## Danio rerio 3-dehydrosphinganine reductase (kdsr)

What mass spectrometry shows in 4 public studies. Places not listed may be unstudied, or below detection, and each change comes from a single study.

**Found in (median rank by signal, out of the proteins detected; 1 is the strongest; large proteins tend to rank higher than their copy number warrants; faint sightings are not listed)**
- atrium	rank 2100 of 5300 (1 study)
- ventricle	rank 2500 of 5000 (1 study)
- liver	rank 2600 of 5200 (1 study)
- PAC2 cells	rank 3900 of 6400 (1 study)
- larva	rank 3900 of 6000 (1 study)

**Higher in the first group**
- day 28 (late stationary phase) vs day 4 (early exponential phase), in zebrafish PAC2 embryonic cell line cultured cells: 1.5-fold (n=3)
- day 18 (early stationary phase) vs day 7 (mid-exponential phase), in zebrafish PAC2 embryonic cell line cultured cells: 1.7-fold (n=3)